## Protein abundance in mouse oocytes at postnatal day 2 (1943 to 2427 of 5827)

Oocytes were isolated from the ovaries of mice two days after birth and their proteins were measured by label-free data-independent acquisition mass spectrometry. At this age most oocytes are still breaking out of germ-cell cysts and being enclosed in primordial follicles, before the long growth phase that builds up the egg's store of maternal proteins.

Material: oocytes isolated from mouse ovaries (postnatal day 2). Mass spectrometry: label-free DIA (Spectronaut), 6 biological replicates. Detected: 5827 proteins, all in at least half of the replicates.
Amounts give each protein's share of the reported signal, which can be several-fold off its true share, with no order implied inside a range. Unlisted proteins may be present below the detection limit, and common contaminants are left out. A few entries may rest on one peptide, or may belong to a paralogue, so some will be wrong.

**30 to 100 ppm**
Protein Njmu-R1 (5730455P16Rik); ATP-binding cassette sub-family B member 5 (Abcb5); ABC-type oligopeptide transporter ABCB9 (Abcb9); Golgi resident protein GCP60 (Acbd3); Acyl-CoA-binding domain-containing protein 6 (Acbd6); Malonate--CoA ligase ACSF3, mitochondrial (Acsf3); Long-chain-fatty-acid--CoA ligase 4 (Acsl4); Actin, alpha skeletal muscle (Acta1); Actin-related protein 10 (Actr10).
Acylphosphatase-1 (Acyp1); Adenosine deaminase domain-containing protein 2 (Adad2); Acylglycerol kinase, mitochondrial (Agk); Glycogen debranching enzyme (Agl); AH receptor-interacting protein (Aip); A-kinase anchor protein 13 (Akap13); Anaphase-promoting complex subunit 2 (Anapc2); Ankyrin repeat domain-containing protein 17 (Ankrd17); AP-1 complex subunit mu-2 (Ap1m2).
AP-2 complex subunit alpha-2 (Ap2a2); AP-2 complex subunit mu (Ap2m1); AP-3 complex subunit mu-1 (Ap3m1); DCC-interacting protein 13-alpha (Appl1); ADP-ribosylation factor 2 (Arf2); ADP-ribosylation factor 6 (Arf6); Brefeldin A-inhibited guanine nucleotide-exchange protein 1 (Arfgef1); Rho guanine nucleotide exchange factor 7 (Arhgef7); AT-rich interactive domain-containing protein 1B (Arid1b).
cAMP-regulated phosphoprotein 19 (Arpp19); Activating signal cointegrator 1 complex subunit 1 (Ascc1); Histone chaperone ASF1A (Asf1a); Argininosuccinate synthase (Ass1); Outer mitochondrial transmembrane helix translocase (Atad1); Cysteine protease ATG4B (Atg4b); Autophagy protein 5 (Atg5); Plasma membrane calcium-transporting ATPase 1 (Atp2b1); V-type proton ATPase subunit S1 (Atp6ap1).
Serine/threonine-protein kinase ATR (Atr); Ataxin-2 (Atxn2); Ataxin-7-like protein 3B (Atxn7l3b); AU015836 protein (AU015836); HMG box transcription factor BBX (Bbx); Dual E2 ubiquitin-conjugating enzyme/E3 ubiquitin-protein ligase BIRC6 (Birc6); Biliverdin reductase A (Blvra); Lys-63-specific deubiquitinase BRCC36 (Brcc3); Calcium-binding protein 39 (Cab39).
Calcium-binding and coiled-coil domain-containing protein 1 (Calcoco1); Calcium/calmodulin-dependent protein kinase type II subunit gamma (Camk2g); Cullin-associated NEDD8-dissociated protein 2 (Cand2); F-actin-capping protein subunit beta (Capzb); Calcium-regulated heat stable protein 1 (Carhsp1); Chromobox protein homolog 1 (Cbx1); Coiled-coil domain-containing protein 6 (Ccdc6); Coiled-coil domain-containing 71-like (Ccdc71l); Coiled-coil domain-containing protein 9 (Ccdc9).
CD2-associated protein (Cd2ap); CD2 antigen cytoplasmic tail-binding protein 2 (Cd2bp2); Cadherin-1 (Cdh1); Cyclin-dependent kinase 5 (Cdk5); Phosphatidate cytidylyltransferase 1 (Cds1); Centrosomal protein of 72 kDa (Cep72); Centrin-2 (Cetn2); Chromodomain-helicase-DNA-binding protein 1-like (Chd1l); Chitinase domain-containing protein 1 (Chid1).
Charged multivesicular body protein 2a (Chmp2a); Cysteine and histidine-rich domain-containing protein 1 (Chordc1); Protein CIP2A (Cip2a); Cyclin-dependent kinases regulatory subunit 2 (Cks2); H(+)/Cl(-) exchange transporter 5 (Clcn5); Ceroid-lipofuscinosis, neuronal 6 (Cln6); Claspin (Clspn); Clustered mitochondria protein homolog (Cluh); COX assembly mitochondrial protein homolog (Cmc1).
CKLF-like MARVEL transmembrane domain-containing protein 4 (Cmtm4); Metal transporter CNNM4 (Cnnm4); CCR4-NOT transcription complex subunit 2 (Cnot2); CCR4-NOT transcription complex subunit 9 (Cnot9); Protein canopy homolog 2 (Cnpy2); Cytochrome c oxidase assembly factor 3 homolog, mitochondrial (Coa3); Cytochrome c oxidase assembly factor 7 (Coa7); Conserved oligomeric Golgi complex subunit 5 (Cog5); Coordinator of PRMT5 and differentiation stimulator (Coprs).
NADPH-dependent 3-demethoxyubiquinone 3-hydroxylase, mitochondrial (Coq7); Cytoplasmic polyadenylation element-binding protein 3 (Cpeb3); Serine/threonine-protein phosphatase CPPED1 (Cpped1); Cleavage and polyadenylation specificity factor subunit 3 (Cpsf3); Cytokine receptor-like factor 3 (Crlf3); Casein kinase I isoform alpha (Csnk1a1); Casein kinase I isoform epsilon (Csnk1e); Cysteine and glycine-rich protein 1 (Csrp1); RNA polymerase II subunit A C-terminal domain phosphatase (Ctdp1).
Cathepsin B (Ctsb); Spliceosome-associated protein CWC27 homolog (Cwc27); Cytochrome b5 reductase 4 (Cyb5r4); Cytochrome c, somatic (Cycs); Diacylglycerol lipase-beta (Daglb); Death-associated protein 1 (Dap); Small ribosomal subunit protein mS29 (Dap3); Deleted in azoospermia-like (Dazl); Probable ATP-dependent RNA helicase DDX49 (Ddx49).
Sphingolipid delta(4)-desaturase DES1 (Degs1); DENN domain-containing protein 2A (Dennd2a); Deoxyribose-phosphate aldolase (Dera); Deoxyguanosine kinase, mitochondrial (Dguok); ATP-dependent RNA helicase DHX29 (Dhx29); Disks large-associated protein 5 (Dlgap5); DMRT-like family C1c1 (Dmrtc1c1); DmX-like protein 2 (Dmxl2); DnaJ homolog subfamily C member 10 (Dnajc10).
DnaJ heat shock protein family (Hsp40) member C13 (Dnajc13); Mitochondrial import inner membrane translocase subunit TIM14 (Dnajc19); DnaJ homolog subfamily C member 3 (Dnajc3); DnaJ homolog subfamily C member 8 (Dnajc8); Deoxynucleotidyltransferase terminal-interacting protein 2 (Dnttip2); Protein DOP1B (Dop1b); E3 ubiquitin-protein ligase DZIP3 (Dzip3); Endothelial differentiation-related factor 1 (Edf1); Eukaryotic translation initiation factor 3 subunit E (Eif3e).
Eukaryotic translation initiation factor 4E type 2 (Eif4e2); ER membrane protein complex subunit 1 (Emc1); ER membrane protein complex subunit 2 (Emc2); Emerin (Emd); EMAP-like protein 4 (Eml4); Transcription and mRNA export factor ENY2 (Eny2); Persulfide dioxygenase ETHE1, mitochondrial (Ethe1); Exocyst complex component 4 (Exoc4); Exosome complex component CSL4 (Exosc1).
Exosome complex component 10 (Exosc10); Exosome complex component RRP46 (Exosc5); Exosome complex exonuclease RRP42 (Exosc7); Protein FAM107B (Fam107b); Constitutive coactivator of PPAR-gamma-like protein 1 (FAM120A); Protein FAM221A (Fam221a); Fanconi anemia group I protein homolog (Fanci); F-box only protein 22 (Fbxo22); F-box only protein 30 (Fbxo30).
F-box only protein 38 (Fbxo38); F-box only protein 7 (Fbxo7); L-fucose kinase (Fcsk); Peptidyl-prolyl cis-trans isomerase FKBP1A (Fkbp1a); FAD synthase (Flad1); Formin-like protein 3 (Fmnl3); Ketosamine-3-kinase (Fn3krp); Protein farnesyltransferase/geranylgeranyltransferase type-1 subunit alpha (Fnta); Focadhesin (Focad).
Frataxin, mitochondrial (Fxn); Fragile X mental retardation syndrome-related protein 2 (Fxr2); Lysosomal alpha-glucosidase (Gaa); Cyclin-G-associated kinase (Gak); Galactose-1-phosphate uridylyltransferase (Galt); Transcriptional repressor p66 alpha (Gatad2a); Glycine cleavage system H protein, mitochondrial (Gcsh); Gem-associated protein 6 (Gemin6); Gamma-glutamylaminecyclotransferase (Ggact).
ARF GTPase-activating protein GIT1 (Git1); ARF GTPase-activating protein GIT2 (Git2); Glutaminase kidney isoform, mitochondrial (Gls); Predicted gene 15557 (Gm15557); Guanine nucleotide-binding protein G(i) subunit alpha-2 (Gnai2); Guanine nucleotide-binding protein G(I)/G(S)/G(T) subunit beta-2 (Gnb2); Golgin subfamily A member 3 (Golga3); Golgi phosphoprotein 3 (Golph3); Glutathione peroxidase 1 (Gpx1).
G-rich sequence factor 1 (Grsf1); Gelsolin (Gsn); Glutathione S-transferase A3 (Gsta3); Glutathione S-transferase Mu 2 (Gstm2); Gametocyte-specific factor 1 (Gtsf1); Histone H1.8 (H1.8); E3 ubiquitin-protein ligase HACE1 (Hace1); HAUS augmin-like complex subunit 4 (Haus4); E3 ubiquitin-protein ligase HECTD3 (Hectd3).
Protein HID1 (Hid1); High mobility group protein B3 (Hmgb3); Hydroxymethylglutaryl-CoA synthase, cytoplasmic (Hmgcs1); Heme oxygenase 2 (Hmox2); Heterogeneous nuclear ribonucleoprotein H3 (Hnrnph3); Heterogeneous nuclear ribonucleoprotein U-like protein 2 (Hnrnpul2); HCLS1-binding protein 3 (Hs1bp3); Hydroxylysine kinase (Hykk); Huntingtin-interacting protein K (Hypk).
Inhibitor of Bruton tyrosine kinase (Ibtk); Insulin-degrading enzyme (Ide); Intraflagellar transport protein 74 homolog (Ift74); Insulin-like growth factor 2 mRNA-binding protein 1 (Igf2bp1); Inositol polyphosphate 5-phosphatase K (Inpp5k); Integrator complex subunit 2 (Ints2); Importin-4 (Ipo4); Importin-7 (Ipo7); Importin-8 (Ipo8).
IQ motif and SEC7 domain-containing protein 1 (Iqsec1); Integrin beta-1 (Itgb1); Junctional adhesion molecule C (Jam3); Jupiter microtubule associated homolog 1 (Jpt1); Protein JTB (Jtb); E3 ubiquitin-protein ligase KCMF1 (Kcmf1); Lysine-specific histone demethylase 1B (Kdm1b); KH domain-containing protein 3 (Khdc3); Kinesin-like protein KIF18A (Kif18a).
Chromosome-associated kinesin KIF4 (Kif4); Kinetochore-associated protein 1 (Kntc1); L-2-hydroxyglutarate dehydrogenase, mitochondrial (L2hgdh); Lysosome-associated membrane glycoprotein 1 (Lamp1); Lysosome-associated membrane glycoprotein 2 (Lamp2); Ragulator complex protein LAMTOR1 (Lamtor1); Ragulator complex protein LAMTOR5 (Lamtor5); DNA ligase 3 (Lig3); Vesicular integral-membrane protein VIP36 (Lman2).
Lamin-B1 (Lmnb1); Leucine-rich repeat flightless-interacting protein 2 (Lrrfip2); Protein LTV1 homolog (Ltv1); Acyl-protein thioesterase 2 (Lypla2); Lysophospholipase-like protein 1 (Lyplal1); LYR motif-containing protein 4 (Lyrm4); Leucine zipper transcription factor-like protein 1 (Lztfl1); E3 ubiquitin-protein transferase MAEA (Maea); Dolichyl-diphosphooligosaccharide--protein glycosyltransferase subunit MAGT1 (Magt1).
Mucosa-associated lymphoid tissue lymphoma translocation protein 1 homolog (Malt1); Dual specificity mitogen-activated protein kinase kinase 4 (Map2k4); Mitogen-activated protein kinase kinase kinase kinase 4 (Map4k4); Ensconsin (Map7); E3 ubiquitin-protein ligase MARCHF5 (Marchf5); Methyl-CpG-binding domain protein 3 (Mbd3); Malonyl-CoA-acyl carrier protein transacylase, mitochondrial (Mcat); Methylcrotonoyl-CoA carboxylase beta chain, mitochondrial (Mccc2); Magnesium-dependent phosphatase 1 (Mdp1).
NAD-dependent malic enzyme, mitochondrial (Me2); Male-enhanced antigen 1 (Mea1); Methyl-CpG-binding protein 2 (Mecp2); Menin (Men1); tRNA (guanine-N(7)-)-methyltransferase (Mettl1); Transport and Golgi organization protein 1 homolog (Mia3); Migration and invasion enhancer 1 (Mien1); Mitochondrial sheath formation-associated protein (Misfa); E3 ubiquitin-protein ligase makorin-2 (Mkrn2).
Methylmalonic aciduria type A homolog, mitochondrial (Mmaa); MOB kinase activator 2 (Mob2); Putative helicase MOV-10 (Mov10); Large ribosomal subunit protein uL18m (Mrpl18); Large ribosomal subunit protein bL19m (Mrpl19); Large ribosomal subunit protein uL24m (Mrpl24); Large ribosomal subunit protein mL48 (Mrpl48); Small ribosomal subunit protein uS17m (Mrps17); Small ribosomal subunit protein mS22 (Mrps22).
Small ribosomal subunit protein uS3m (Mrps24); Large ribosomal subunit protein mL65 (Mrps30); Small ribosomal subunit protein mS31 (Mrps31); 28S ribosomal protein S35, mitochondrial (Mrps35); Small ribosomal subunit protein uS7m (Mrps7); Ribosome-recycling factor, mitochondrial (Mrrf); NADH-ubiquinone oxidoreductase chain 3 (mt-Nd3); Mitochondrial amidoxime reducing component 2 (Mtarc2); Myotubularin-related protein 9 (Mtmr9).
Methionine synthase (Mtr); Exosome RNA helicase MTR4 (Mtrex); Metaxin-2 (Mtx2); Unconventional myosin-Ic (Myo1c); Myopalladin (Mypn); N-alpha-acetyltransferase 25, NatB auxiliary subunit (Naa25); Nicotinamide phosphoribosyltransferase (Nampt); Alpha/beta-tubulin-N-acetyltransferase 9 (Nat9); Neuroblastoma-amplified sequence (Nbas).
Nuclear cap-binding protein subunit 2 (Ncbp2); Nucleoporin NDC1 (Ndc1); Complex I intermediate-associated protein 30, mitochondrial (Ndufaf1); Protein arginine methyltransferase NDUFAF7, mitochondrial (Ndufaf7); Serine/threonine-protein kinase Nek1 (Nek1); Negative elongation factor E (Nelfe); NFATC2-interacting protein (Nfatc2ip); NFU1 iron-sulfur cluster scaffold homolog, mitochondrial (Nfu1); MKI67 FHA domain-interacting nucleolar phosphoprotein (Nifk).
Homeobox protein NOBOX (Nobox); Polynucleotide 5'-hydroxyl-kinase NOL9 (Nol9); Nucleolar protein 16 (Nop16); Nardilysin (Nrdc); Ribosome biogenesis protein NSA2 homolog (Nsa2); NEDD8 ultimate buster 1 (Nub1); NudC domain-containing protein 2 (Nudcd2); Tudor-interacting repair regulator protein (Nudt16l1); Nuclear pore complex protein Nup107 (Nup107).
Nuclear pore complex protein Nup155 (Nup155); Nucleoporin 205 (Nup205); Nucleoporin Nup37 (Nup37); Nucleoporin Nup43 (Nup43); Nuclear pore glycoprotein p62 (Nup62); Nuclear pore complex protein Nup88 (Nup88); ADP-ribose glycohydrolase OARD1 (Oard1); Protein odr-4 homolog (Odr4); Centriole and centriolar satellite protein OFD1 (Ofd1).
S-acyl fatty acid synthase thioesterase, medium chain (Olah); ORM1-like protein 1 (Ormdl1); Mitochondrial import inner membrane translocase subunit TIM16 (Pam16); 4a-hydroxytetrahydrobiopterin dehydratase (Pcbd2); Propionyl-CoA carboxylase beta chain, mitochondrial (Pccb); Phosphatidylcholine transfer protein (Pctp); Prenylcysteine oxidase 1 (Pcyox1); Choline-phosphate cytidylyltransferase A (Pcyt1a); [Pyruvate dehydrogenase [acetyl-transferring]]-phosphatase 1, mitochondrial (Pdp1).
3-phosphoinositide-dependent protein kinase 1 (Pdpk1); Protein pelota homolog (Pelo); Prefoldin subunit 4 (Pfdn4); Prefoldin subunit 5 (Pfdn5); Phosphoglycerate mutase 1 (Pgam1); Phosphoglycerate kinase 2 (Pgk2); Phosphoglucomutase-1 (Pgm1); GPI ethanolamine phosphate transferase 3, catalytic subunit (Pigo); Phosphatidylinositol 4-phosphate 3-kinase C2 domain-containing subunit alpha (Pik3c2a).
Phosphatidylinositol 3-kinase catalytic subunit type 3 (Pik3c3); Proteolipid protein 2 (Plp2); Pleiotropic regulator 1 (Plrg1); Phosphomannomutase 2 (Pmm2); Mitochondrial-processing peptidase subunit alpha (Pmpca); DNA polymerase delta subunit 2 (Pold2); Polymerase delta-interacting protein 2 (Poldip2); DNA-directed RNA polymerase II subunit RPB2 (Polr2b); DNA-directed RNA polymerase II subunit RPB9 (Polr2i).
NADPH--cytochrome P450 reductase (Por); POU domain, class 5, transcription factor 1 (Pou5f1); Inorganic pyrophosphatase 2, mitochondrial (Ppa2); Amidophosphoribosyltransferase (Ppat); Serine/threonine-protein phosphatase with EF-hands 2 (Ppef2); Peptidyl-prolyl cis-trans isomerase F, mitochondrial (Ppif); Peptidyl-prolyl cis-trans isomerase-like 1 (Ppil1); Protein-serine/threonine phosphatase (Ppm1b); Serine/threonine-protein phosphatase PP1-beta catalytic subunit (Ppp1cb).
Serine/threonine-protein phosphatase 2A 65 kDa regulatory subunit A beta isoform (Ppp2r1b); Serine/threonine-protein phosphatase 2A 56 kDa regulatory subunit gamma isoform (Ppp2r5c); Serine/threonine-protein phosphatase 2A 56 kDa regulatory subunit epsilon isoform (Ppp2r5e); Serine/threonine-protein phosphatase 2B catalytic subunit beta isoform (Ppp3cb); Serine/threonine-protein phosphatase 4 catalytic subunit (Ppp4c); Serine/threonine-protein phosphatase 4 regulatory subunit 3A (Ppp4r3a); cAMP-dependent protein kinase type II-beta regulatory subunit (Prkar2b); Serine/threonine-protein kinase D1 (Prkd1); Protein arginine N-methyltransferase 7 (Prmt7).
Proline dehydrogenase 1, mitochondrial (Prodh); Pre-mRNA-splicing factor 38B (Prpf38b); Proteasome subunit alpha type-2 (Psma2); Proteasome subunit alpha type-6 (Psma6); Proteasome subunit alpha type-7 (Psma7); Proteasome subunit beta type-7 (Psmb7); 26S proteasome non-ATPase regulatory subunit 10 (Psmd10); Proteasome activator complex subunit 2 (Psme2); Prostaglandin E synthase 2 (Ptges2).
Prostaglandin F2 receptor negative regulator (Ptgfrn); Receptor-type tyrosine-protein phosphatase eta (Ptprj); Uncharacterized protein CXorf38 homolog (Q8C5K5); Uncharacterized protein C11orf98 homolog (Q9D937); Ras-related protein Rab-7a (Rab7a); Ras-related protein Rab-8B (Rab8b); UV excision repair protein RAD23 homolog A (Rad23a); DNA repair protein RAD50 (Rad50); RNA-binding protein 12 (Rbm12).
RNA-binding protein 15 (Rbm15); RNA-binding motif, single-stranded-interacting protein 1 (Rbms1); Retinol dehydrogenase 12 (Rdh12); Protein RER1 (Rer1); DNA-binding protein Rfx5 (Rfx5); Mitochondrial Rho GTPase 1 (Rhot1); RING finger protein 17 (Rnf17); Pseudouridylate synthase RPUSD4, mitochondrial (Rpusd4); Ribosomal L1 domain-containing protein 1 (Rsl1d1).
U4/U6.U5 tri-snRNP-associated protein 1 (Sart1); SAYSvFN domain-containing protein 1 (Saysd1); Protein SCO1 homolog, mitochondrial (Sco1); N-terminal kinase-like protein (Scyl1); Signal peptidase complex catalytic subunit SEC11C (Sec11c); Vesicle-trafficking protein SEC22b (Sec22b); SEC23-interacting protein (Sec23ip); Sec24-related gene family, member B (S. cerevisiae) (Sec24b); Selenoprotein H (Selenoh).
Semaphorin-3D (Sema3d); Septin-7 (Septin7); Sideroflexin-1 (Sfxn1); Solute carrier family 12 member 2 (Slc12a2); Mitochondrial dicarboxylate carrier (Slc25a10); Long-chain fatty acid transport protein 4 (Slc27a4); Small acidic protein (Smap); Stromal membrane-associated protein 2 (Smap2); SWI/SNF-related matrix-associated actin-dependent regulator of chromatin subfamily E member 1 (Smarce1).
Small integral membrane protein 20 (Smim20); SNARE-associated protein Snapin (Snapin); U2 small nuclear ribonucleoprotein B'' (Snrpb2); U1 small nuclear ribonucleoprotein C (Snrpc); SNW domain-containing protein 1 (Snw1); Sorting nexin (Snx18); Sorting nexin-4 (Snx4); Sorbin and SH3 domain-containing protein 2 (Sorbs2); Sorbitol dehydrogenase (Sord).
Spermatogenesis-associated serine-rich protein 2 (Spats2); Spectrin beta chain, non-erythrocytic 1 (Sptbn1); Signal recognition particle receptor subunit alpha (Srpra); Serine and arginine-rich-splicing factor 11 (Srsf11); Translocon-associated protein subunit alpha (Ssr1); Translocon-associated protein subunit delta (Ssr4); Signal transducing adapter molecule 1 (Stam); Double-stranded RNA-binding protein Staufen homolog 1 (Stau1); Serine/threonine-protein kinase 24 (Stk24).
Serine/threonine-protein kinase 25 (Stk25); Serine/threonine-protein kinase 38-like (Stk38l); Syntaxin-8 (Stx8); Syntaxin-binding protein 2 (Stxbp2); Succinate--CoA ligase [GDP-forming] subunit beta, mitochondrial (Suclg2); Small ubiquitin-related modifier 1 (Sumo1); Nesprin-2 (Syne2); Synaptopodin (Synpo); RISC-loading complex subunit TARBP2 (Tarbp2).
Threonine--tRNA ligase, mitochondrial (Tars2); Threonine--tRNA ligase 2, cytoplasmic (Tars3); TBC1 domain family member 10B (Tbc1d10b); Tubulin-specific chaperone C (Tbcc); Serine/threonine-protein kinase TBK1 (Tbk1); Transcription factor 12 (Tcf12); Tyrosyl-DNA phosphodiesterase 2 (Tdp2); Tudor domain-containing protein 3 (Tdrd3); Trans-Golgi network integral membrane protein 1 (Tgoln1).
THO complex subunit 1 (Thoc1); Mitochondrial import inner membrane translocase subunit Tim17-B (Timm17b); Mitochondrial import inner membrane translocase subunit Tim8 B (Timm8b); Complex I assembly factor TIMMDC1, mitochondrial (Timmdc1); Triokinase/FMN cyclase (Tkfc); Transducin-like enhancer protein 4 (Tle4); Transmembrane 9 superfamily member 1 (Tm9sf1); Transmembrane 9 superfamily member 3 (Tm9sf3); Transmembrane 9 superfamily member (Tm9sf5).
Porimin (Tmem123); Transmembrane protein 181A (Tmem181a); Transmembrane protein 230 (Tmem230); Transmembrane protein with metallophosphoesterase domain (Tmppe); 182 kDa tankyrase-1-binding protein (Tnks1bp1); Toll-interacting protein (Tollip); Tropomyosin 3, related sequence 7 (Tpm3-rs7); Thiopurine S-methyltransferase (Tpmt); Trafficking protein particle complex subunit 2-like protein (Trappc2l).
Trafficking protein particle complex subunit 5 (Trappc5); Trafficking protein particle complex subunit 9 (Trappc9); E3 ubiquitin/ISG15 ligase TRIM25 (Trim25); Tripartite motif-containing protein 3 (Trim3); Triple QxxK/R motif-containing protein (Triqk); tRNA (guanine(26)-N(2))-dimethyltransferase (Trmt1); tRNA (guanine(37)-N(1))-methyltransferase (Trmt5); tRNA (adenine(58)-N(1))-methyltransferase non-catalytic subunit TRM6 (Trmt6); Transient receptor potential cation channel subfamily A member 1 (Trpa1).
TSC22 domain family protein 2 (Tsc22d2); Translin-associated protein X (Tsnax); Tetraspanin-6 (Tspan6); Tetratricopeptide repeat protein 5 (Ttc5); Transcription termination factor 2 (Ttf2); Tubulin alpha-8 chain (Tuba8); Dolichyl-diphosphooligosaccharide--protein glycosyltransferase subunit TUSC3 (Tusc3); Thioredoxin (Txn); S-adenosyl-L-methionine-dependent tRNA 4-demethylwyosine synthase TYW1 (Tyw1).
Uveal autoantigen with coiled-coil domains and ankyrin repeats (Uaca); Ubiquitin-conjugating enzyme E2 E1 (Ube2e1); Ubiquitin-conjugating enzyme E2 G1 (Ube2g1); Ubiquitin conjugation factor E4 A (Ube4a); Ubiquilin-1 (Ubqln1); Ubiquinol-cytochrome c reductase complex assembly factor 2 (Uqcc2); Vesicle transport protein USE1 (Use1); Ubiquitinyl hydrolase 1 (Vcpip1); Vitamin K epoxide reductase complex subunit 1 (Vkorc1).
Vacuolar protein sorting-associated protein 33B (Vps33b); Vacuolar protein sorting-associated protein 4A (Vps4a); Vacuolar protein sorting-associated protein 53 homolog (Vps53); Actin-binding protein WASF2 (Wasf2); WASH complex subunit 1 (Washc1); WD repeat-containing protein 11 (Wdr11); WD repeat-containing protein 13 (Wdr13); WD repeat-containing protein 26 (Wdr26); WD repeat domain 36 (Wdr36).
WD repeat-containing protein 37 (Wdr37); WAS/WASL-interacting protein family member 2 (Wipf2); NEDD4-like E3 ubiquitin-protein ligase WWP2 (Wwp2); Exportin-5 (Xpo5); Tyrosine--tRNA ligase, cytoplasmic (Yars1); Tyrosine--tRNA ligase, mitochondrial (Yars2); Protein YIF1B (Yif1b); Protein YIPF4 (Yipf4); ATP-dependent zinc metalloprotease YME1L1 (Yme1l1).
3'-5' RNA helicase YTHDC2 (Ythdc2); YTH domain-containing family protein 1 (Ythdf1); AN1-type zinc finger protein 1 (Zfand1); AN1-type zinc finger protein 6 (Zfand6); Zinc finger protein ZFP2 (Zfp2); Zinc finger protein 839 (Zfp839); Zinc finger protein ZFPM2 (Zfpm2); Zinc finger ZZ-type and EF-hand domain-containing protein 1 (Zzef1).